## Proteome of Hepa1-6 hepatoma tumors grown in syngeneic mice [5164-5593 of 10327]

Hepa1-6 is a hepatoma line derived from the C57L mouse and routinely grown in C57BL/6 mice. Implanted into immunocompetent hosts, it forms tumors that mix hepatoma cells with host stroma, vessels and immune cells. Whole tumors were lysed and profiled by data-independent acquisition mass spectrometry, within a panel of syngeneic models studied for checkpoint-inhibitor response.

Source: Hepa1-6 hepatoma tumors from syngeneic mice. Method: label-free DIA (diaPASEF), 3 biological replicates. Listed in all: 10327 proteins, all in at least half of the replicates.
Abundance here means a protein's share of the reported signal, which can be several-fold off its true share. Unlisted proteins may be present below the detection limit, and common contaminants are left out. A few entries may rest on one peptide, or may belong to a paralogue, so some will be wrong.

Gene	Amount (ppm)
Mvb12a	14
Syk	14
Bnip3	14
Zfp57	14
Chaf1a	14
Rgp1	14
Slc38a2	14
Ccdc97	14
Cd276	14
Ankle2	14
Abcc5	14
Dhrs3	14
Ercc4	14
Uqcc1	14
Pptc7	14
Ube2b	14
Otud7a	14
Mtarc1	14
Casz1	14
Igfbp3	14
Tsen34	14
Meak7	14
Maff	14
Mad2l1bp	14
Tspan14	14
Rnaseh2b	14
Kcmf1	14
Mrps18c	14
Polk	14
Tprg1l	14
Golm2	14
Mkln1	14
Dok2	14
Tceanc	14
Tmem59	14
Plcb1	14
Thap12	14
Pxk	14
Far1	14
Phldb2	14
Grk6	14
Rsl24d1	14
Gdpd1	14
Selenom	14
Scd4	14
Glmn	14
Gtf3c2	14
Usp25	14
L3hypdh	14
Retreg2	14
Slc43a2	14
Dhdh	14
Vgll4	14
Clec3b	14
Fmnl1	14
Lrrc7	14
Wdr13	14
Morc3	14
Champ1	14
Med27	14
Plekha7	14
Nme7	14
Dusp12	14
Dnmt3a	14
Gramd1a	14
Ccdc50	14
Vipas39	14
Jmjd8	14
Sec14l1	14
Tbc1d2b	13
Camk2a	13
Mterf4	13
Map2k7	13
Mitd1	13
P01648	13
Wdr44	13
Ptrhd1	13
Pdk3	13
Farp1	13
Rcbtb1	13
Capn15	13
Sh3bp4	13
Gins4	13
Braf	13
Ylpm1	13
Med30	13
Chrac1	13
Phf6	13
P01806	13
Znf771	13
Rufy3	13
Napsa	13
Limd2	13
Pdk2	13
Zyg11b	13
Crocc	13
Cnot8	13
Bri3	13
Urgcp	13
Ddr1	13
Surf2	13
Kiaa0319l	13
Dolpp1	13
Sbno2	13
Dock8	13
Ercc6l	13
Ranbp10	13
Dym	13
Slc15a4	13
Igkv5-48	13
Cyp2d11	13
Psenen	13
Riok2	13
Atg101	13
Pacs1	13
Golga4	13
Nfx1	13
Usf1	13
Ece1	13
Tcf21	13
Pank2	13
Chka	13
Ahsa2	13
Thtpa	13
Atf7ip	13
Ubxn6	13
Ltv1	13
Bod1l	13
Gstp2	13
Sntb1	13
Mxra7	13
Trabd	13
Skap2	13
Rnf7	13
Gtf2h3	13
Tor1b	13
Rassf2	13
Xpo6	13
Pgghg	13
Xxylt1	13
Alg12	13
Smox	13
P18528	13
Ciao2b	13
Nanp	13
Camk1d	13
Ahcyl1	13
Cd99	13
Mlst8	13
Vps37a	13
Cln5	13
Dennd11	13
Polr1e	13
Tsen2	13
Klc2	13
P01660	13
Fgf1	13
Fbxw11	13
P01644	13
mt-Nd2	13
Atn1	13
Cpne2	13
Psrc1	13
Lias	13
Haus5	13
Meaf6	13
Mettl14	13
Dcun1d5	13
Antkmt	13
Zc3h4	13
Cdh10	13
Slc27a1	13
Apom	13
Atp2c1	13
Orc5	13
Ubac2	13
Slc35a2	13
Ankrd28	13
B3gat3	13
Ehmt1	13
Mtg1	13
Tia1	13
Farp2	13
Pip5k1a	13
Traf6	13
Plod2	13
Ints12	13
Dcp1a	13
Pip4k2b	13
Chmp6	13
Nrp1	13
Gtf2ird2	13
Gins1	13
Mef2d	13
Orc3	13
Cfap418	13
Irak4	13
Dppa2	13
Tppp	13
Zfyve1	13
Cmip	13
Arln	13
Clec7a	13
Emb	13
Trit1	13
Taf6	13
Saa4	13
Gins3	13
Nr2c2ap	13
Zranb2	13
Marveld2	13
Plpp2	13
Acp5	13
Slc7a1	13
Vsig10	13
Dhps	13
Kdm5c	13
Tgfb1i1	13
Epb41l1	13
Avpi1	13
Fbxo4	13
Ncs1	13
Gosr2	13
St3gal4	13
Dok1	13
Slc30a6	13
Mrm3	13
Sap30	13
Cnst	13
Map3k4	13
Kdm5a	13
Rbm12b2	13
Ipo13	13
Znf512	13
Phactr1	13
Usp34	12
Cacna1s	12
Smap1	12
Stx3	12
Atxn2	12
Skt	12
Emilin2	12
Tk2	12
Dgat1	12
Proz	12
Them6	12
Wdr81	12
Smim20	12
Dgke	12
Get4	12
Pard6b	12
Folr2	12
Wdr45	12
Slc35f6	12
Phrf1	12
Pfn2	12
Tmc4	12
Mfn2	12
Fem1b	12
Extl2	12
Gpatch11	12
Znf385a	12
Trim3	12
Pign	12
Rnpc3	12
Pomgnt1	12
P01671	12
Ggt5	12
Galnt7	12
Msr1	12
Cib1	12
Surf6	12
Micall2	12
Tlr13	12
Tbc1d2	12
Med18	12
Tmem135	12
Utp11	12
Aig1	12
Cyria	12
Tsen15	12
Timm10b	12
Arih2	12
Aplp2	12
Tmem120a	12
Fam89a	12
Oplah	12
Wdr20	12
Taf12	12
Exoc6	12
Nop9	12
Tlcd3a	12
Cxxc4	12
R3hcc1	12
Cxcl10	12
Cfap58	12
Smarcd3	12
Amt	12
Brd8	12
Rtn4ip1	12
Sh3rf1	12
Aph1a	12
Arhgap30	12
Slc20a2	12
Map7	12
Lpcat4	12
Elf2	12
Gadd45gip1	12
S100a16	12
Pcif1	12
Ephb3	12
Ggcx	12
Sphk2	12
Iba57	12
Strbp	12
Snx8	12
Coil	12
Xpc	12
LRWD1	12
Armc6	12
Mettl3	12
Steap3	12
Atp6v1e2	12
Cit	12
Slc25a19	12
Ep400	12
Tusc3	12
Rab3il1	12
Ap1s3	12
Atg2a	12
Sgce	12
Znf668	12
Atp11a	12
Gabpb1	12
Mblac1	12
Gk	12
Nabp1	12
Golga1	12
Tacc3	12
Usp48	12
Gnpda2	12
Zer1	12
Slc28a2	12
Thsd1	12
Selenow	12
Cdc26	12
Slc39a1	12
Tada3	12
Tmem201	12
Fuca1	12
Saal1	12
Arhgap35	12
Ptk2b	12
Tmcc3	12
E2f4	12
Sephs2	12
Cpe	12
Slc43a3	12
F13b	12
Ccdc91	12
F12	12
Fam83h	12
Cd84	12
Apc2	12
Gnl3l	12
Cetn2	12
Dvl2	12
Dnajc25	12
Cks1b	12
Ntpcr	12
Lpcat1	12
Tmco6	12
Sidt2	12
Mrpl34	12
Snx30	12
Myot	12
Impact	12
Pyroxd2	12
Taok2	12
Dync2li1	12
Lipt2	12
Taf5l	12
Tuft1	12
Rpp14	12
Nhsl1	12
Myh1	12
Acss2	12
Entpd6	12
Nbn	12
Cip2a	12
Anapc2	12
Tex2	12
Hfe	12
Peg3	12
Mzt2	12
Ephx2	12
Sorbs1	12
Tspan15	12
Clk3	12
Mfap1a/Mfap1b	12
Plaat3	12
Mterf3	12
Exosc5	12
Mrpl57	12
Cd177	12
Cobl	12
Slc7a2	12
Rpusd2	12
Slc2a3	12
Orc4	12
Slc31a1	12
Tnfaip8l2	12
Ssbp3	12
Setdb1	12
Tmem102	11
Ccdc86	11
Hscb	11
Tmem19	11
Tcf7l2	11
Frk	11
Cmc2	11
Ifit1	11
Zfp91	11
Znf326	11
Foxp4	11
Nom1	11
Cars2	11
Kalrn	11
CEFIP	11
Pusl1	11